**Homo sapiens ANKRD39 (Ankyrin repeat domain-containing protein 39) [Q53RE8]**

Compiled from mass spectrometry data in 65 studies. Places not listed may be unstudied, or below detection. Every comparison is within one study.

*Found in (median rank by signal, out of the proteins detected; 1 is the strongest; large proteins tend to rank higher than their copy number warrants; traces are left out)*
* germinal vesicle oocytes | #1900 of 6000 (1 study)
* 2-cell embryo | #2300 of 6100 (1 study)
* HEK293T cells | #3500 of 7800 (6 studies, 2000 to 5700)
* MM.1S cells | #3600 of 6900 (4 studies, 2400 to 4600)
* MCF-7 cells | #3500 of 6400 (5 studies, 1200 to 5100)
* RKO cells | #3800 of 7400 (1 study)
* SK-MEL-239 cells | #3100 of 4700 (1 study)
* induced pluripotent stem cells | #4200 of 7900 (2 studies, 4100 to 4200)
* HCT116 cells | #4500 of 8700 (3 studies, 4000 to 6500)
* HepG2 cells | #4100 of 7300 (1 study)
* cancer cell lines | #4100 of 6900 (2 studies, 3700 to 4400)
* Jurkat cells | #4500 of 7700 (3 studies, 4100 to 5100)
* OV81.2 cells | #4300 of 7200 (1 study)
* 1321N1 cells | #5400 of 11000 (1 study)
* MIA PaCa-2 cells | #4300 of 7000 (3 studies, 3600 to 5600)
* renal proximal tubular epithelial cells | #4300 of 6400 (1 study)
* renal proximal tubular epithelial cells (Homo sapiens with BK polyomavirus) | #4300 of 6400 (1 study)
* Merkel cell carcinoma xenograft tumor (Homo sapiens with Mus musculus) | #5700 of 11000 (1 study)
* MD55A3 cells | #4800 of 7700 (1 study)
* SK-MEL-147 cells | #5000 of 8000 (1 study)
* SW480 cells | #5200 of 8500 (1 study)
* HEK293 cells | #5400 of 9000 (3 studies, 3800 to 5700)
* NCI-H2030 cells | #5300 of 7900 (1 study)
* GAMG cells | #5100 of 7400 (1 study)
* SK-MEL-28 cells | #6300 of 11000 (1 study)
* PANC-1 cells | #5800 of 8400 (1 study)

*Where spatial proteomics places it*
* cytosol | HEK293 cells, SGBS preadipocytes
* cytosol, including cytoskeleton | HCC827 cells

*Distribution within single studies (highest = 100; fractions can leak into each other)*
* haematopoietic and lymphoid cancer cell lines 100, prostate cancer cell lines 76, pleura cancer cell lines 73, central nervous system cancer cell lines 63, down to thyroid cancer cells 20
* LCC2 cells 100, MCF7 cells 100, SK-BR-3 cells 62, HCC1569 cells 62, down to HCC70 cells 52
* MCF7 cells 100, CAL-51 cells 59, BT-20 cells 50, HCC1419 cells 49, down to MDA-MB-157 cells 35

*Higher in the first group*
* gefitinib-resistant HCC827/GR vs parental HCC827 — human HCC827 lung adenocarcinoma cells — quantified only in GR resistant (n=3)
* BRG1 knockout after 8 months vs early time point — human HCT116 colorectal cancer cells — 1.6-fold (n=2)
* AOX expression in COX6B1 knockout vs COX6B1 knockout — human HEK293 cells — 4.6-fold (n=3)
* Ngn2-induced neurons (18 days) vs hiPSCs — human hiPSC-derived Ngn2-induced neurons vs human hiPSCs — 3-fold (n=2)
* erdafitinib-resistant vs parental — human JMSU1 bladder cancer cells — 1.7-fold (n=3)
* temozolomide for 21 days vs untreated — human U251 glioblastoma cells under continuous temozolomide treatment — 1.7-fold (n=5)

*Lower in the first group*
* COX6B1 knockout vs wild type — human HEK293 cells — 4.4-fold (n=3)
* doxycycline-induced SPG7 E409Q vs uninduced (DMSO) — human HEK cells with inducible His-tagged SPG7 — 2.4-fold (n=5)
* chronic heat stress 39 °C for 4 days vs 37 °C, Hsp90α knockout — human HEK293T cells — 1.7-fold (n=3)
* chronic heat stress 39 °C for 4 days vs 37 °C, Hsp90β knockout — human HEK293T cells — 1.9-fold (n=3)
* serum starvation (0.01% FBS, 1 day) vs complete medium — proliferative early-passage human IMR90 lung fibroblasts — 1.8-fold (n=3)
* day 2 vs day 0 of neuronal differentiation — H9 human embryonic stem cells differentiating into induced neurons by NGN2 induction — 1.3-fold (n=2)
* day 6 vs day 0 of neuronal differentiation — H9 human embryonic stem cells differentiating into induced neurons by NGN2 induction — 1.3-fold (n=2)
* day 8 vs day 0 of neuronal differentiation — H9 human embryonic stem cells differentiating into induced neurons by NGN2 induction — 1.4-fold (n=2)
* day 12 vs day 0 of neuronal differentiation — H9 human embryonic stem cells differentiating into induced neurons by NGN2 induction — 1.7-fold (n=2)
* STARD7 shRNA knockdown vs control shRNA — human MCF7 breast cancer cells — 1.6-fold (n=3)
* long-term estrogen-deprived (LTED) vs parental, both serum-starved and unstimulated — human MCF7 breast cancer cells — 1.6-fold (n=3)
* tamoxifen-resistant (TAMR) vs parental, both serum-starved and unstimulated — human MCF7 breast cancer cells — 3.6-fold (n=3)
* long-term estrogen-deprived (LTED) cells in their own estrogen-free medium vs parental cells in normal medium — human MCF7 breast cancer cells — 2.4-fold (n=3)
* tamoxifen-resistant (TAMR) cells with 4-hydroxytamoxifen vs parental cells in normal medium — human MCF7 breast cancer cells — 1.8-fold (n=3)
* long-term estrogen deprivation vs parental regular medium — human MCF7 breast cancer cells — 2.8-fold (n=3)
* palbociclib (7 days) vs DMSO, in serum-containing medium — human MDA-MB-231 breast cancer cells — 1.6-fold (n=2)
* palbociclib (7 days) vs DMSO, serum-free medium for the last 24 h — human MDA-MB-231 breast cancer cells — 1.4-fold (n=3)
* WEHI-092 (6 h) vs DMSO — human MDA-MB-231 breast cancer cells — 1.6-fold (n=5)
* dexamethasone vs solvent control — human MM1.S multiple myeloma cells — 1.9-fold (n=4)
* dexamethasone plus spironolactone 10 µM vs solvent control — human MM1.S multiple myeloma cells — 3.6-fold (n=4)
* E14 (1 µM, 18 h) vs DMSO — human MM.1S multiple myeloma cells — 2.9-fold (n=4)
* IFN-γ (48 h) vs no IFN-γ, both with negative control siRNA — human NCI-H1944 lung adenocarcinoma cells — 1.5-fold (n=3)
* IFN-γ (24 h) vs no IFN-γ, both with PTP4A1 siRNA — human NCI-H1944 lung adenocarcinoma cells — 1.3-fold (n=3)
* IFN-γ (48 h) vs no IFN-γ, both with PTP4A1 siRNA — human NCI-H1944 lung adenocarcinoma cells — 1.6-fold (n=3)
* DOT1L inhibitor plus EZH2 inhibitor vs DMSO — human OCI-Ly8 diffuse large B cell lymphoma cells — quantified only in DMSO (n=4)
* 5 uM brequinar (24 h) vs DMSO — human PaTu-8988T pancreatic cancer cells — 1.3-fold (n=3)
* acidic pH 6.4 vs pH 7.4, both in hypoxia — human SW1222 colorectal cancer cells — quantified only in hypoxia pH 7.4 (n=3)
* SW620 vs SW480 cells — human SW620 colorectal adenocarcinoma cells vs human SW480 colorectal adenocarcinoma cells — 1.4-fold (n=3)
* temozolomide for 6 days vs untreated — human U251 glioblastoma cells under continuous temozolomide treatment — 1.6-fold (n=5)

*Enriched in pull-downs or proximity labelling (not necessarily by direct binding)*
* Af1521 beads vs empty beads, with macrodomain 1 mutant PARP14 expressed — Af1521 macrodomain pull-downs from human HEK293T cells expressing YFP-PARP14 vs empty control-bead pull-downs from human HEK293T cells expressing YFP-PARP14 — 2.4-fold (n=5, technical repeats)
* NUDT5 Y74F-3xFlag pull-down vs untagged control pull-down — anti-FLAG pull-downs from human HEK293T cells — 2.3-fold (n=3, technical repeats)

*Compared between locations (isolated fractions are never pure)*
* hiPS cells vs HEK293 cells, both carrying inducible KRAB-dCas9 — Homo sapiens — 4-fold higher (n=3)

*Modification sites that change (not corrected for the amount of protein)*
* S153 phosphorylation (Q53RE8): LB-100 (4 µM, 12 h) vs untreated — human SW-480 colorectal adenocarcinoma cells — 2.2-fold higher (n=4)